# Proteins biotinylated near UFD-3 by TurboID proximity labelling in Caenorhabditis elegans

Worms expressing UFD-3 fused to TurboID, an engineered biotin ligase that tags proteins within a few nanometres, were compared with worms lacking TurboID. In both, biotinylated proteins were captured on streptavidin and identified by mass spectrometry. UFD-3 (PLAA in mammals) is a ubiquitin-binding cofactor of the CDC-48/p97 segregase.

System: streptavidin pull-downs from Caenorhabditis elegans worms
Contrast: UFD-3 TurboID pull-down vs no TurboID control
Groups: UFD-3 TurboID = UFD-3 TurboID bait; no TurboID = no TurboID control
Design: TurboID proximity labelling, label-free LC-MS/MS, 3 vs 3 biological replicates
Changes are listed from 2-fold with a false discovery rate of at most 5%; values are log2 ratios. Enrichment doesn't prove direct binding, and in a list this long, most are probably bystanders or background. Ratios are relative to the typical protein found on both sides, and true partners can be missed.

Of 2760 proteins tested, 199 were enriched.

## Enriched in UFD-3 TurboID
ubxn-1 UBX domain-containing protein 1 | +7.3, 3/3 agree, q=0.03
CELE_H35B03.1 START domain-containing protein | +5.3, 3/3 agree, q=0.01
col-140 Col_cuticle_N domain-containing protein | +5.1, 2/2 agree, q=0.02
glo-4 X-linked retinitis pigmentosa GTPase regulator homolog | +5.1, 3/3 agree, q=0.02
syd-9 Zinc finger protein syd-9 | +4.8, 3/3 agree, q=0.01
dcap-1 mRNA-decapping enzyme 1 | +4.7, 3/3 agree, q=0.005
cash-1 Striatin domain-containing protein | +4.7, 3/3 agree, q=0.03
ufd-3 Ubiquitin fusion degradation protein 3 homolog | +4.7, 3/3 agree, q=0.01
lpd-3 FSA_C domain-containing protein | +4.7, 3/3 agree, q=0.03
clp-4 Calpain clp-4 | +4.6, 3/3 agree, q=0.04
CELE_R102.2 DUF4440 domain-containing protein | +4.5, 3/3 agree, q=0.007
dnc-2 Probable dynactin subunit 2 | +4.3, 3/3 agree, q=0.02
smg-1 Serine/threonine-protein kinase smg-1 | +4.3, 3/3 agree, q=0.008
chd-3 Chromodomain-helicase-DNA-binding protein 3 homolog | +4.3, 3/3 agree, q=0.02
dpf-3 Dipeptidyl Peptidase Four (IV) family | +4.2, 3/3 agree, q=0.03
npp-7 Nuclear Pore complex Protein | +4.2, 3/3 agree, q=0.007
tes-1 TEStin (Human testis-derived transcript) homolog | +4.1, 3/3 agree, q=0.03
dhs-20 DeHydrogenases, Short chain | +4.1, 3/3 agree, q=0.02
dcp-66 Transcription factor dcp-66 | +4.1, 3/3 agree, q=0.01
col-124 Col_cuticle_N domain-containing protein | +4.1, 3/3 agree, q=0.01
patr-1 Protein PAT1 homolog 1 | +4.1, 3/3 agree, q=0.03
skr-4 Skp1-related protein | +4.0, 3/3 agree, q=0.02
unc-57 Endophilin-A homolog | +3.9, 3/3 agree, q=0.006
pfas-1 Probable phosphoribosylformylglycinamidine synthase | +3.9, 3/3 agree, q=0.03
npp-20 Protein SEC13 homolog | +3.7, 3/3 agree, q=0.04
rad-50 Zinc-hook domain-containing protein | +3.7, 3/3 agree, q=0.02
CELE_F49C12.12 Ribonuclease kappa | +3.7, 3/3 agree, q=0.02
unc-25 Glutamic acid decarboxylase | +3.7, 3/3 agree, q=0.002
dpy-21 Lysine-specific demethylase 9 | +3.7, 3/3 agree, q=0.03
dhs-1 DeHydrogenases, Short chain | +3.7, 3/3 agree, q=0.02
ate-1 Arginyl-tRNA--protein transferase 1 | +3.7, 2/2 agree, q=0.04
vacl-14 Protein VAC14 homolog | +3.6, 3/3 agree, q=0.02
rde-12 DEAD-box ATP-dependent RNA helicase rde-12 | +3.6, 3/3 agree, q=0.009
cbp-1 Protein cbp-1 | +3.6, 3/3 agree, q=0.03
letm-1 LETM1 (Leucine zipper, EF-hand, TransMembrane mitochondrial protein) homolog | +3.6, 3/3 agree, q=0.01
CELE_T04F3.1 Aminotran_1_2 domain-containing protein | +3.5, 3/3 agree, q=0.03
ebp-1 Microtubule End Binding Protein | +3.5, 3/3 agree, q=0.02
div-1 DNA polymerase alpha subunit B | +3.5, 3/3 agree, q=0.02
sumv-1 Protein sumv-1 | +3.4, 3/3 agree, q=0.01
CELE_F10G7.10 E3 ubiquitin-protein ligase | +3.4, 3/3 agree, q=0.02
tag-72 mRNA cap guanine-N(7) methyltransferase | +3.4, 3/3 agree, q=0.01
imb-2 Importin N-terminal domain-containing protein | +3.4, 3/3 agree, q=0.03
CELE_Y6B3B.9 C2H2-type domain-containing protein | +3.4, 3/3 agree, q=0.03
smz-1 Sperm Meiosis PDZ domain containing proteins | +3.4, 3/3 agree, q=0.04
ttr-27 TransThyretin-Related family domain | +3.4, 3/3 agree, q=0.03
dnj-16 J domain-containing protein | +3.4, 3/3 agree, q=0.02
usp-48 Ubiquitin carboxyl-terminal hydrolase usp-48 | +3.4, 3/3 agree, q=0.01
AC3.5 Aminopeptidase-like protein AC3.5 | +3.3, 3/3 agree, q=0.02
CELE_F22G12.5 DHR-2 domain-containing protein | +3.3, 3/3 agree, q=0.03
col-184 Col_cuticle_N domain-containing protein | +3.2, 3/3 agree, q=0.05
dbn-1 DreBriN 1/DreBriN-like (Where Drebrin is from Developmentally REgulated BRaIN protein) family homolog | +3.2, 3/3 agree, q=0.01
CELE_K09A9.6 Asp_Arg_Hydrox domain-containing protein | +3.2, 3/3 agree, q=0.02
lin-13 Zinc finger protein lin-13 | +3.1, 3/3 agree, q=0.04
cec-5 Chromo domain-containing protein | +3.1, 3/3 agree, q=0.05
col-84 Col_cuticle_N domain-containing protein | +3.1, 3/3 agree, q=0.03
natc-2 N-acetyltransferase domain-containing protein | +3.1, 3/3 agree, q=0.03
B0511.6 ATP-dependent RNA helicase | +3.1, 3/3 agree, q=0.01
CELE_F46C5.9 WD_REPEATS_REGION domain-containing protein | +3.1, 3/3 agree, q=0.04
CELE_Y38E10A.22 Armadillo-type protein | +3.1, 3/3 agree, q=0.04
tsr-1 Xpo1 domain-containing protein | +3.1, 3/3 agree, q=0.02
cku-70 ATP-dependent DNA helicase 2 subunit 1 | +3.0, 3/3 agree, q=0.02
Q17383 Hum-2 | +3.0, 3/3 agree, q=0.05
F10G2.1 UPF0376 protein F10G2.1 | +3.0, 3/3 agree, q=0.006
CELE_F49C12.15 Serine/arginine repetitive matrix protein 2-like | +3.0, 3/3 agree, q=0.03
F46F11.1 Inositol hexakisphosphate and diphosphoinositol-pentakisphosphate kinase | +3.0, 3/3 agree, q=0.02
sgk-1 Serine/threonine-protein kinase sgk-1 | +3.0, 3/3 agree, q=0.02
CELE_T04C9.1 Rho GTPase-activating protein 26 | +3.0, 3/3 agree, q=0.03
C02C2.6 TIP41-like protein | +3.0, 2/2 agree, q=0.03
fbxa-136 F-box A protein | +3.0, 3/3 agree, q=0.03
pas-6 Proteasome subunit alpha type-1 | +3.0, 3/3 agree, q=0.04
capg-1 Condensin complex subunit capg-1 | +3.0, 3/3 agree, q=0.02
spt-5 Transcription elongation factor SPT5 | +2.9, 3/3 agree, q=0.02
CELE_F42A10.5 Protein CDV3 homolog | +2.9, 3/3 agree, q=0.01
CELE_Y37D8A.19 Secreted protein | +2.9, 3/3 agree, q=0.01
gyf-1 GYF domain-containing protein gyf-1 | +2.8, 3/3 agree, q=0.01
ragc-1 RAs-related GTP binding protein C homolog | +2.8, 3/3 agree, q=0.03
ctr-9 RNA polymerase-associated protein CTR9 | +2.8, 3/3 agree, q=0.02
unc-115 Putative actin-binding protein UNC-115 | +2.8, 3/3 agree, q=0.02
acy-1 Adenylyl CYclase | +2.7, 3/3 agree, q=0.02
CELE_Y54E5A.5 Polysaccharide biosynthesis domain-containing protein | +2.7, 3/3 agree, q=0.04
yars-2 Tyrosine--tRNA ligase | +2.7, 3/3 agree, q=0.02
ttb-1 Transcription initiation factor IIB | +2.7, 3/3 agree, q=0.03
zfr-1 DZF domain-containing protein | +2.7, 3/3 agree, q=0.02
CELE_H11E01.3 Serine-rich adhesin for platelets | +2.6, 3/3 agree, q=0.04
ttr-2 Transthyretin-like protein 2 | +2.6, 3/3 agree, q=0.02
col-178 Col_cuticle_N domain-containing protein | +2.6, 3/3 agree, q=0.03
rnp-3 RNP (RRM RNA binding domain) containing | +2.6, 3/3 agree, q=0.02
esyt-2 C2 domain-containing protein | +2.6, 3/3 agree, q=0.04
cdc-37 Hsp90 chaperone protein kinase-targeting subunit | +2.6, 3/3 agree, q=0.04
gsnl-1 Gelsolin-like protein 1 | +2.6, 3/3 agree, q=0.02
uaf-1 Splicing factor U2AF 65 kDa subunit | +2.6, 3/3 agree, q=0.03
cls-2 Protein CLASP-2 | +2.6, 3/3 agree, q=0.01
tppp-1 Tubulin polymerization-promoting protein homolog | +2.6, 3/3 agree, q=0.04
acbp-3 Acyl-CoA-binding protein homolog 3 | +2.5, 3/3 agree, q=0.03
snx-1 PX domain-containing protein | +2.5, 3/3 agree, q=0.05
cul-3 Cullin-3 | +2.5, 3/3 agree, q=0.04
unc-104 Kinesin-like protein unc-104 | +2.4, 3/3 agree, q=0.02
ooc-5 Torsin-like protein | +2.4, 3/3 agree, q=0.02
mon-2 Monensin-resistant homolog 2 | +2.4, 3/3 agree, q=0.04
sec-3 Exocyst complex component 1 | +2.4, 3/3 agree, q=0.03
rbm-28 RNA Binding Motif protein homolog | +2.3, 3/3 agree, q=0.04
CELE_T28B4.1 F-box domain-containing protein | +2.3, 3/3 agree, q=0.03
dpyd-1 Dihydropyrimidine dehydrogenase [NADP(+)] | +2.3, 3/3 agree, q=0.007
let-70 Ubiquitin-conjugating enzyme E2 2 | +2.3, 3/3 agree, q=0.03
fln-2 FiLamiN (Actin binding protein) homolog | +2.2, 3/3 agree, q=0.02
cls-3 Protein CLASP-3 | +2.2, 3/3 agree, q=0.05
set-26 Histone-lysine N-methyltransferase set-26 | +2.2, 3/3 agree, q=0.04
mlst-8 Target of rapamycin complex subunit lst8 | +2.2, 3/3 agree, q=0.04
hrpu-2 Heterogeneous nuclear RibonucleoProtein U | +2.2, 3/3 agree, q=0.03
R10E11.5 Uncharacterized protein R10E11.5 | +2.1, 3/3 agree, q=0.03
cpr-6 Cathepsin B-like cysteine proteinase 6 | +2.1, 3/3 agree, q=0.04
ucr-2.3 Peptidase_M16 domain-containing protein | +2.1, 3/3 agree, q=0.02
plst-1 PLaSTin (Actin bundling protein) homolog | +2.1, 3/3 agree, q=0.03
CELE_Y92H12A.5 DUF2428 domain-containing protein | +2.1, 3/3 agree, q=0.03
sly-1 SLY1 homolog | +2.1, 3/3 agree, q=0.05
gtf-2H4 General transcription factor IIH subunit 4 | +2.1, 3/3 agree, q=0.04
nud-1 CS domain-containing protein | +2.0, 3/3 agree, q=0.02
nprt-1 Nicotinate phosphoribosyltransferase | +2.0, 3/3 agree, q=0.05
usp-50 USP domain-containing protein | +2.0, 3/3 agree, q=0.04
fubl-2 K Homology domain-containing protein | +2.0, 3/3 agree, q=0.03
klp-12 Kinesin-like protein klp-12 | +2.0, 3/3 agree, q=0.04
F08B12.4 Uncharacterized protein F08B12.4 | +2.0, 3/3 agree, q=0.04
acs-11 Fatty Acid CoA Synthetase family | +2.0, 3/3 agree, q=0.04
usp-4 Ubiquitin carboxyl-terminal hydrolase | +2.0, 3/3 agree, q=0.03
lea-1 Plant Late Embryo Abundant (LEA) related | +2.0, 3/3 agree, q=0.02
C46C2.2 MFS domain-containing protein | +2.0, 3/3 agree, q=0.04
spg-7 AFG3-like protein spg-7 | +1.9, 3/3 agree, q=0.02
pad-1 Protein pad-1 | +1.9, 3/3 agree, q=0.05
cmtr-1 Cap-specific mRNA (nucleoside-2'-O-)-methyltransferase 1 | +1.9, 3/3 agree, q=0.05
pgl-1 Guanyl-specific ribonuclease pgl-1 | +1.9, 3/3 agree, q=0.03
rpb-5 DNA-directed RNA polymerases I, II, and III subunit RPABC1 | +1.9, 3/3 agree, q=0.05
mcm-3 DNA replication licensing factor MCM3 | +1.9, 3/3 agree, q=0.04
cul-5 Cullin-5 | +1.9, 3/3 agree, q=0.05
CELE_Y94H6A.10 Ulp1 protease family, C-terminal catalytic domain containing protein | +1.8, 3/3 agree, q=0.03
egl-30 Guanine nucleotide-binding protein subunit alpha | +1.8, 3/3 agree, q=0.04
bpnt-1 3'(2'), 5'-BisPhosphate NucleoTidase 1 homolog | +1.8, 3/3 agree, q=0.04
paqr-1 Progestin and adipoQ receptor-like protein 1 | +1.8, 3/3 agree, q=0.05
ppm-1.G Protein phosphatase ppm-1.G | +1.8, 3/3 agree, q=0.04
imb-1 Importin N-terminal domain-containing protein | +1.7, 3/3 agree, q=0.05
unc-33 Protein unc-33 | +1.7, 3/3 agree, q=0.04
rod-1 Kinetochore-associated protein rod-1 | +1.7, 3/3 agree, q=0.04
lfi-1 Lin-5 (Five) Interacting protein | +1.6, 3/3 agree, q=0.03
ran-3 Regulator of chromosome condensation | +1.6, 3/3 agree, q=0.05
F13E6.1 Uncharacterized protein F13E6.1 | +1.6, 3/3 agree, q=0.04
tom-1 LLGL domain-containing protein | +1.6, 3/3 agree, q=0.05
deps-1 P-granule-associated protein deps-1 | +1.5, 3/3 agree, q=0.05
ecps-1 ECm29 Proteasome adaptor and Scaffold | +1.5, 3/3 agree, q=0.03
unc-44 AO13 ankyrin | +1.3, 3/3 agree, q=0.03
rpn-2 26S proteasome non-ATPase regulatory subunit 1 | +1.2, 3/3 agree, q=0.05

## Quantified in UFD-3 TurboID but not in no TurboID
col-164 Col_cuticle_N domain-containing protein | 3/3 replicates
klp-4 Kinesin motor domain-containing protein | 3/3 replicates
unc-26 Synaptojanin | 3/3 replicates
CELE_Y110A7A.9 WD_REPEATS_REGION domain-containing protein | 3/3 replicates
R144.12 Uncharacterized protein R144.12 | 3/3 replicates
ooc-3 Chloride channel CLIC-like protein 1 | 3/3 replicates
ppk-1 PIPK domain-containing protein | 3/3 replicates
vps-41 Vacuolar protein sorting-associated protein 41 homolog | 3/3 replicates
ric-8 Chaperone ric-8 | 3/3 replicates
puf-5 Pumilio domain-containing protein 5 | 3/3 replicates
cyk-4 CYtoKinesis defect | 3/3 replicates
CELE_Y67D8A.2 Phosphorylase b kinase regulatory subunit | 3/3 replicates
swsn-3 HMG box domain-containing protein | 3/3 replicates
slmp-1 FHA domain-containing protein | 3/3 replicates
grl-23 GRound-Like (Grd related) | 3/3 replicates
rbm-26 C3H1-type domain-containing protein | 3/3 replicates
CELE_F25H2.4 MPN domain-containing protein | 3/3 replicates
magu-3 Guanylate kinase-like domain-containing protein | 3/3 replicates
lgl-1 LGL-1 | 3/3 replicates
wdr-48 WD repeat-containing protein 48 homolog | 3/3 replicates
F10E9.4 Uncharacterized protein F10E9.4 | 3/3 replicates
pwp-1 WD_REPEATS_REGION domain-containing protein | 3/3 replicates
CELE_K09E9.3 Transcription initiation factor TFIID subunit 5 | 3/3 replicates
klo-1 KLOtho (Mammalian aging-associated protein) homolog | 3/3 replicates
glt-5 Amino acid transporter | 3/3 replicates
tbcd-1 Tubulin-specific chaperone D | 3/3 replicates
pdhk-2 Probable [pyruvate dehydrogenase (acetyl-transferring)] kinase, mitochondrial | 3/3 replicates
met-2 Histone-lysine N-methyltransferase met-2 | 3/3 replicates
cest-4 COesterase domain-containing protein | 3/3 replicates
lin-38 C2H2-type domain-containing protein | 3/3 replicates
dpff-1 Zinc finger protein dpff-1 | 3/3 replicates
tag-335 Mannose-1-phosphate guanylyltransferase catalytic subunit beta | 3/3 replicates
brf-1 B-related factor 1 | 3/3 replicates
cdc-14 Tyrosine-protein phosphatase cdc-14 | 3/3 replicates
brap-2 BRCA1-associated protein homolog 2 | 3/3 replicates
tbcc-1 Tubulin-folding cofactor C | 3/3 replicates
tag-124 Probable tRNA pseudouridine synthase tag-124 | 3/3 replicates
fars-2 phenylalanine--tRNA ligase | 3/3 replicates
hrpf-1 HnRNP F homolog | 3/3 replicates
efa-6 Exchange factor for Arf-6 | 3/3 replicates
pcf-11 Polyadenylation and cleavage factor homolog 11 | 3/3 replicates
mrpl-19 Large ribosomal subunit protein bL19m | 3/3 replicates
trcs-2 TRansport of membrane to Cell Surface | 3/3 replicates
mcd-1 Modifier of cell death | 3/3 replicates
CELE_Y105C5B.5 DUF4440 domain-containing protein | 3/3 replicates
CELE_Y53F4B.21 HEPN_LA2681 domain-containing protein | 3/3 replicates
tbc-3 Rab-GAP TBC domain-containing protein | 3/3 replicates
mep-1 MOG interacting and ectopic P-granules protein 1 | 3/3 replicates
rpm-1 E3 ubiquitin-protein ligase rpm-1 | 3/3 replicates
ddi-1 Protein DDI1 homolog 1 | 3/3 replicates

UBXN-1, a UBX-domain cofactor of CDC-48, is the most strongly enriched protein, consistent with UFD-3 acting in a CDC-48 complex. The P-body components DCAP-1 (decapping) and PATR-1 (PAT1) are also enriched, in line with the link between UFD-3 and P-bodies. Proximity labelling reports neighbours rather than stable binding partners, so some hits may be bystanders in the same compartment.